== Mus musculus Znf706 – Zinc finger protein 706 ==

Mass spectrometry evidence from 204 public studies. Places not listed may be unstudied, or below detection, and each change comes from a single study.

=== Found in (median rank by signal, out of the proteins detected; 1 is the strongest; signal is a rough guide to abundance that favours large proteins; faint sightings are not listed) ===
  pluripotent stem cells — no. 380 of 7000 (1 study)
  CGR8 cells — no. 700 of 6000 (1 study)
  peritoneal macrophages — no. 1000 of 6800 (1 study)
  microglia — no. 1000 of 6200 (5 studies, 550 to 3500)
  marginal zone B cells — no. 970 of 4900 (1 study)
  splenic marginal zone B cells — no. 970 of 4900 (1 study)
  stomach — no. 1300 of 8000 (2 studies, 1100 to 1400)
  B cells — no. 1100 of 6000 (1 study)
  spinal cord stem cell cultures — no. 1300 of 7700 (1 study)
  hematopoietic progenitor cells — no. 1300 of 6600 (1 study)
  immortalized bone marrow-derived macrophages — no. 990 of 3200 (2 studies, 920 to 1100)
  BV-2 cells — no. 1500 of 7100 (2 studies, 970 to 2000)
  B16-F10 cells — no. 1500 of 7400 (1 study)
  embryonic stem cells — no. 1300 of 4900 (15 studies, middle half 920 to 2600)
  splenic red pulp macrophages — no. 1500 of 6400 (1 study)
  pancreas — no. 1700 of 7400 (2 studies, 1400 to 1900)
  IMG microglial cells — no. 1900 of 8100 (1 study)
  intestine — no. 1800 of 7600 (3 studies, 680 to 2100)
  induced regulatory T cells — no. 1300 of 3800 (1 study)
  Pfa1 embryonic fibroblasts — no. 960 of 1900 (1 study)
  blastocyst — no. 1200 of 3200 (4 studies, 790 to 1600)
  lung adenocarcinoma cells — no. 1600 of 5500 (1 study)
  bone marrow pro/pre-B cells — no. 1500 of 4200 (1 study)
  hepatoma cells — no. 2300 of 8600 (1 study)
  activated B cells — no. 2200 of 7800 (2 studies, 1500 to 2900)
  late 1-cell embryo — no. 1800 of 5200 (2 studies, 1500 to 2100)
  Th2 cells — no. 2100 of 7200 (1 study)
  activated CD4+ T cells — no. 1700 of 4600 (2 studies, 1300 to 2100)
  MEF cells — no. 1900 of 5100 (1 study)
  embryonic cerebral cortex — no. 2000 of 6200 (2 studies, 1200 to 2900)
  preMegE bone marrow progenitors — no. 1700 of 4200 (1 study)
  lens — no. 1500 of 3200 (1 study)
  CD4+ T cells — no. 2300 of 7100 (5 studies, 950 to 3500)
  natural killer cells — no. 1800 of 4600 (2 studies, 1200 to 2400)
  embryonic fibroblasts — no. 2200 of 6400 (15 studies, middle half 1500 to 3200)
  spleen B cells — no. 2100 of 5900 (2 studies, 1200 to 3000)
  bone marrow monocytes — no. 1800 of 4100 (1 study)
  Hoxb8-derived macrophages — no. 2000 of 5100 (2 studies, 1500 to 2500)
  preCFU-E bone marrow progenitors — no. 1900 of 4400 (1 study)
  retina — no. 2100 of 5400 (4 studies, 820 to 4100)
  colon — no. 2800 of 8800 (3 studies, 2300 to 3400)
  blood myeloid cells — no. 2300 of 6000 (1 study)
  skeletal muscle — no. 2400 of 6500 (3 studies, 920 to 3800)
  NIH-3T3 cells — no. 2400 of 6200 (2 studies)
  late 2-cell embryo — no. 2200 of 5200 (2 studies, 2100 to 2300)
  MII oocytes — no. 2200 of 5200 (2 studies, 1600 to 2900)
  spleen — no. 2700 of 7500 (7 studies, 680 to 4600)
  muscle stem cells — no. 2600 of 6900 (1 study)
  glomeruli — no. 3100 of 9700 (1 study)
  thoracic aorta — no. 2800 of 7900 (1 study)
  heart — no. 2200 of 4600 (6 studies, 1600 to 3100)
  peritoneal exudate cells — no. 2200 of 4700 (1 study)
  striatum — no. 2600 of 6500 (3 studies, 1700 to 4400)
  intestinal organoids — no. 2200 of 4600 (1 study)
  T cells — no. 2700 of 6800 (2 studies, 1700 to 3600)
  iKras PDAC cells — no. 2300 of 5100 (1 study)
  brain endothelial cells — no. 2800 of 7200 (1 study)
  liver — no. 2600 of 6100 (22 studies, middle half 1700 to 3400)
  blood progenitor cells — no. 3000 of 8300 (1 study)
  CLU177 cells — no. 2200 of 4100 (1 study)
  bone marrow-derived macrophages — no. 2700 of 6300 (6 studies, 2100 to 5100)
  CD8+ T cells — no. 2800 of 6900 (10 studies, middle half 2000 to 3500)
  peripheral nerve — no. 1800 of 2900 (1 study)
  MIN6 cells — no. 3100 of 8300 (1 study)
  ovary — no. 3100 of 7900 (1 study)
  MutuDC cells — no. 2800 of 6400 (1 study)
  testis — no. 3500 of 9500 (2 studies, 2700 to 4300)
  hepatocytes — no. 2800 of 5800 (2 studies, 1100 to 4400)
  kidney — no. 3100 of 7300 (6 studies, 1800 to 5000)
  activated splenocytes — no. 2600 of 5000 (1 study)
  RAW264.7 cells — no. 2600 of 5100 (2 studies, 2000 to 3300)
  pancreatic cancer cells — no. 3200 of 7100 (1 study)
  dentate gyrus — no. 2600 of 4700 (1 study)
  gonadal white adipocytes — no. 3500 of 7600 (1 study)
  paw skin — no. 3400 of 6900 (2 studies, 3300 to 3400)
  cultured microglia — no. 3400 of 7000 (1 study)
  small intestine epithelium — no. 2900 of 4900 (1 study)
  subcutaneous white adipose tissue — no. 3400 of 6900 (2 studies, 3000 to 3900)
  cytotoxic T cells — no. 3400 of 6400 (4 studies, 3000 to 3900)
  mast cells — no. 3500 of 6600 (1 study)
  skin fibroblasts — no. 3200 of 5400 (1 study)
  lung — no. 4100 of 8400 (5 studies, 1500 to 6700)
  lung tumor — no. 3000 of 4400 (1 study)
  gastruloids — no. 3000 of 4400 (1 study)
  kidney glomerulus — no. 4300 of 8800 (1 study)
  Paneth cells — no. 3100 of 4600 (1 study)
  neocortex — no. 3300 of 5100 (1 study)
  peritoneal mast cells — no. 3200 of 4700 (1 study)
  kidney tubules — no. 3800 of 6600 (1 study)
  jejunum — no. 3900 of 6700 (2 studies, 2500 to 5300)
  hippocampus — no. 4000 of 7100 (4 studies, 1700 to 5100)
  cortical neurons — no. 4500 of 8600 (1 study)
  spermatocytes — no. 4100 of 7000 (1 study)
  cerebral cortex — no. 4300 of 7700 (2 studies, 3600 to 5000)
  spermatogonia — no. 4000 of 5900 (2 studies, 3100 to 4900)
  fibroblasts — no. 4700 of 7900 (1 study)
  primary myoblasts — no. 4100 of 6000 (1 study)
  colon epithelial cells — no. 4400 of 6800 (1 study)
  thalamus — no. 5400 of 8800 (1 study)
  ML-1 cells — no. 4900 of 7100 (1 study)
  lymph node T cells — no. 4900 of 7000 (1 study)
  dorsal root ganglion — no. 5700 of 8800 (2 studies, 4900 to 6500)

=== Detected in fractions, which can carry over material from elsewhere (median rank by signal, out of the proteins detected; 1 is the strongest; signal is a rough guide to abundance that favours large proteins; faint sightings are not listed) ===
  iKras PDAC cells, OOPS organic phase — no. 710 of 2600 (1 study)
  embryonic stem cells, chromatin — no. 1100 of 5400 (2 studies, 620 to 1600)
  embryonic stem cells, nucleus — no. 900 of 3100 (1 study)

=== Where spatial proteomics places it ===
  mitochondrion (UniProt gives cytoplasm and nucleus) — liver

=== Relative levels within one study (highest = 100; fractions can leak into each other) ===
  blastocyst 100, morula 93, 8-cell embryo 63, late 2-cell embryo 55, down to MII oocytes 31
  microglia 100, BV-2 cells 10, cultured microglia 6
  kidney 100, liver 81, brain 48

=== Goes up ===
  decellularized extracellular matrix of colon from mice; DSS colitis day 80 vs healthy: 3.3-fold (n=5)
  mouse embryonic fibroblasts and early iPSC colonies during reprogramming with Yamanaka factors; day 3 vs day 0 of reprogramming, CYLD-deficient: 1.5-fold (n=3)
  back skin of adult mice; cligosiban vs vehicle gel, both with imiquimod: 1.6-fold (n=6)
  back skin of adult mice; anti-IL-17RA antibody vs vehicle gel, both with imiquimod: 1.5-fold (n=6)
  sorted male germ cells from mouse testis; zygotene vs leptotene spermatocytes: 1.6-fold (n=3)

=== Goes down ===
  naive CD4 T cells from mouse lymph nodes, FACS sorted and activated for 20 h on plate-bound anti-CD3 and anti-CD28; Cmtr1 conditional knockout vs control: 1.4-fold (n=4)
  primary B cells from mouse lymph nodes, activated in culture; LPS + IL-4 stimulation vs naive: 1.9-fold (n=3)
  primary B cells from mouse lymph nodes; activated vs naive: 5.5-fold (n=3)
  CD19+ B cells sorted from lymph nodes of adult C57BL/6 mice; LPS and IL-4 (24 h) vs naive: 2.1-fold (n=3)
  B cells purified from lymph nodes of adult C57BL/6 mice; anti-IgM + IL-4 (40 h) vs naive: 1.8-fold (n=3)
  EpCAM+ colonic epithelial cells sorted from distal colon of C57BL/6 mice; CRM12 C. rodentium-attached cells (6 dpi) vs uninfected: 1.4-fold (n=3)
  mouse embryonic fibroblasts and early iPSC colonies during reprogramming with Yamanaka factors; CYLD-deficient vs wild-type, day 3 of reprogramming: 2.4-fold (n=3)
  mouse embryonic fibroblasts and early iPSC colonies during reprogramming with Yamanaka factors; CYLD-deficient vs wild-type, day 4 of reprogramming: 1.9-fold (n=3)
  cultured early preimplantation embryos of mice; cycloheximide (9 h) vs untreated (9 h): 3-fold (n=2)
  cultured early preimplantation embryos of mice; cycloheximide (12 h) vs untreated (12 h): 3.9-fold (n=2)
  mouse embryonic fibroblasts with wild-type eIF2α (S/S); 200 nM halofuginone (5 h) vs untreated, in eIF2α S/S cells: 1.8-fold (n=2)
  mouse embryonic fibroblasts with non-phosphorylatable eIF2α (S51A, A/A); 200 nM halofuginone (5 h) vs untreated, in eIF2α A/A cells: 1.8-fold (n=2)
  mouse embryonic stem cells (E14TG2a) differentiated towards epiblast-like cells; 72 h of epiblast-like cell induction vs untreated: 1.7-fold (n=4)
  mouse E14Tg2a embryonic stem cells; 2iL to serum/LIF for 7 days vs 2iL: 2.4-fold (n=3)
  primary hepatocytes isolated from mouse liver, cultured; Lrrc58 siRNA B vs scramble siRNA: 2-fold (n=5)
  mini-gut organoids grown from mouse Lgr5+ intestinal stem cells in Matrigel; differentiated enterocyte-like state (Wnt inhibition with IWP-2) vs crypt-like state (Wnt stimulation with CHIR99021): 1.9-fold (n=3)
  mini-gut organoids grown in Matrigel from mouse Lgr5+ intestinal stem cells; differentiated (Wnt inhibition, IWP-2) vs crypt-like (Wnt stimulation, CHIR99021): 1.8-fold (n=3)
  J774.2 mouse macrophage cells; Mycobacterium tuberculosis infection (MOI 5, 24 h) vs uninfected: 2-fold (n=3)
  Slc33a1 knockout KPK mouse lung cancer cells; Slc33a1 knockout with empty vector vs Slc33a1 cDNA add-back: 1.6-fold (n=3)
  whole lenses of postnatal day 1 C57BL/6J mice vs whole lenses of embryonic day 15.5 C57BL/6J mice; postnatal day 1 vs embryonic day 15.5, wild type: 1.3-fold (n=3)
  quiescent primary lung fibroblasts from mice, grown to confluence in culture; 32 °C vs 37 °C, both in 350 mOsm/l medium: 1.3-fold (n=2)
  mouse macrophages in culture; Neisseria OMVs (50 µg/mL, 24 h) vs PBS: 3.8-fold (n=3)
  macrophages differentiated in culture from mouse Hoxb8 progenitors with M-CSF; LPS (100 ng/ml, 24 h) vs untrained: 2.4-fold (n=4)
  macrophages differentiated in culture from mouse Hoxb8 progenitors with M-CSF; poly(I:C) (10 µg/ml, 24 h) vs untrained: 1.9-fold (n=4)
  mouse embryonic fibroblast (MEF) cells; osmotic stress (sucrose 450 mosm/L, 24 h) vs control medium, both mock transfected: 1.5-fold (n=5)
  mouse embryonic fibroblast (MEF) cells; osmotic stress (sucrose 450 mosm/L, 24 h) vs control medium, both Bpgm knockdown: 1.9-fold (n=5)
  MutuDC dendritic cell line from mouse; CpG vs mock: 1.6-fold (n=3)
  primary hepatocytes isolated from liver of adult male C57BL/6NTac mice and 2D-cultured vs liver of adult male C57BL/6NTac mice; 24 h 2D culture of primary hepatocytes vs whole liver: 2.8-fold (n=8)
  sorted male germ cells from mouse testis; early pachytene vs zygotene spermatocytes: 1.6-fold (n=3)
  sorted male germ cells from mouse testis; early diplotene vs late pachytene spermatocytes: 1.9-fold (n=3)

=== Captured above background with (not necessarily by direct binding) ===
  streptavidin pull-downs of APEX2-biotinylated proteins from the substantia nigra pars compacta of adult mice with Anxa1-Cre-targeted dopamine neurons; Anxa1-Cre APEX2 pull-down vs Cre-negative control, Lrrk2 G2019S vehicle: 1900-fold (n=3)

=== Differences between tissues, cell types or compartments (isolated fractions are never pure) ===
  Mus musculus; kidney vs brain: 2-fold higher (n=2)
  Mus musculus; Lgr5-high cells vs Lgr5-low cells: 2.5-fold higher (n=12)
  Mus musculus; liver vs brain: 1.7-fold higher (n=2)
  Mus musculus; sorted mast cells vs total peritoneal exudate cells: 2.6-fold lower (n=6)